Glycine max LOC100777195 – Inhibitor I9 domain-containing protein

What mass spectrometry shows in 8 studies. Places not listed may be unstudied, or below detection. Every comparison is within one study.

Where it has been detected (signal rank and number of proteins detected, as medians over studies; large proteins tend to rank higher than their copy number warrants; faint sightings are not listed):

* seed: rank 100 of 3500 (1 study)
* alternative protein food: rank 240 of 4300 (1 study)
* soy milk: rank 100 of 160 (1 study)
* radicle: rank 920 of 3100 (1 study)
* root: rank 1200 of 5500 (1 study)
* tempeh (microbial community with Glycine max): rank 620 of 1100 (1 study)
* leaf: rank 2400 of 4500 (2 studies, 580 to 4200)

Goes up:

* flooding (2 days) vs non-flooded, in mutant line, in roots including hypocotyl of 4-day-old soybean seedlings, flooding-tolerant mutant line: 3-fold (n=3)